**Eif4g2, Eukaryotic translation initiation factor 4 gamma 2 in Rattus norvegicus**

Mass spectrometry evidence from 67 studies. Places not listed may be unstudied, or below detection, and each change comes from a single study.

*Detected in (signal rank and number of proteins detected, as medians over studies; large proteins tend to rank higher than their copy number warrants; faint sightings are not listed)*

• bone marrow mesenchymal stromal cells [#390 of 7300 (1 study)]
• heart primordium [#430 of 7200 (1 study)]
• neurointermediate lobe of pituitary [#470 of 7400 (2 studies, 360 to 580)]
• spermatocytes [#410 of 4300 (1 study)]
• spermatids [#410 of 4200 (1 study)]
• primitive heart tube [#540 of 7100 (1 study)]
• Sertoli cells [#420 of 4400 (1 study)]
• astrocytes [#500 of 3700 (1 study)]
• spinal cord [#730 of 6700 (2 studies, 630 to 830)]
• oligodendrocyte precursor cells [#600 of 3400 (1 study)]
• RCS cells [#680 of 3400 (1 study)]
• NR8383 cells [#930 of 6000 (1 study)]
• cardiomyocytes [#790 of 4200 (2 studies, 720 to 870)]
• INS-1E cells [#1000 of 6300 (2 studies, 620 to 1400)]
• cardiomyocyte-neuron co-culture [#690 of 2500 (1 study)]
• INS-1 cells [#1000 of 5000 (1 study)]
• cardiac fibroblasts [#760 of 2800 (1 study)]
• medial prefrontal cortex [#1100 of 4500 (1 study)]
• cultured neuronal cells [#1400 of 6300 (1 study)]
• frontal cortex [#1300 of 5800 (2 studies, 790 to 1800)]
• left atrium [#1300 of 5600 (1 study)]
• lung [#1500 of 7600 (2 studies, 1400 to 1700)]
• left ventricle [#1300 of 5400 (1 study)]
• right atrium [#1400 of 5700 (1 study)]
• R28 cells [#1200 of 4200 (1 study)]
• right ventricle [#1300 of 5300 (1 study)]
• glomerulus [#1500 of 6200 (1 study)]
• thymus [#1200 of 3800 (1 study)]
• cortical neurons [#1100 of 3300 (2 studies, 830 to 1400)]
• PC12 cells [#1300 of 3700 (2 studies)]
• kidney tubules [#1600 of 5900 (1 study)]
• heart [#1400 of 4500 (4 studies, 970 to 2000)]
• cerebellum molecular layer [#1600 of 5100 (1 study)]
• testis [#1500 of 4400 (2 studies, 1400 to 1500)]
• kidney [#1600 of 5100 (3 studies, 1500 to 1800)]
• atrial cardiomyocytes [#1500 of 4400 (1 study)]
• heart left ventricle [#1400 of 3300 (3 studies, 730 to 2000)]
• cerebellar white matter [#1700 of 4900 (1 study)]
• hippocampus [#1700 of 4600 (8 studies, middle half 1300 to 2000)]
• biotube graft [#1000 of 1600 (1 study)]
• nucleus accumbens [#2000 of 5900 (2 studies, 1700 to 2400)]
• ovary [#1400 of 2400 (1 study)]
• submandibular gland [#1900 of 4700 (1 study)]
• medial amygdala [#1900 of 4500 (1 study)]
• primary hepatocytes [#1300 of 2200 (1 study)]
• liver [#1900 of 3600 (6 studies, 630 to 2400)]
• trigeminal ganglion [#2200 of 4800 (1 study)]
• skeletal muscle [#2100 of 3400 (1 study)]
• neocortex [#2000 of 3300 (1 study)]
• brain [#2100 of 3600 (4 studies, 1500 to 2600)]

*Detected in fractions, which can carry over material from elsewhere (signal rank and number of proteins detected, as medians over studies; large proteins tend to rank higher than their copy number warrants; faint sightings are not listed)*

• L6 myoblasts, membranes [#460 of 6200 (1 study)]
• INS-1E cells, membranes [#750 of 9300 (1 study)]
• frontal cortex, synaptosomes [#1000 of 6700 (1 study)]
• INS-1E cells, nucleus [#1900 of 9300 (1 study)]
• INS-1E cells, cytoplasm [#2000 of 6800 (1 study)]

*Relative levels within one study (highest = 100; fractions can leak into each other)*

• fractions of INS-1E cells: membranes 100, whole 51, nucleus 35, cytoplasm 26

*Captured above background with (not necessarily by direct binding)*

• RNA-interactome-capture pull-downs from cultured neonatal rat cardiomyocytes; UV crosslinked vs non-crosslinked, phenylephrine-treated cells: 3.1× (n=2)

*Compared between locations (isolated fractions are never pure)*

• femoral bone tissue of rats; defect callus with scaffold vs contralateral bone, diabetic rats, 21 days: 1.5× lower (n=4)
• Rattus norvegicus INS-1E cells; cytoplasm vs total lysate: 2.3× lower (n=3)
• Rattus norvegicus INS-1E cells; membrane fraction vs total lysate: 1.6× higher (n=3)
• Rattus norvegicus; testis vs liver: 2.1× higher (n=3)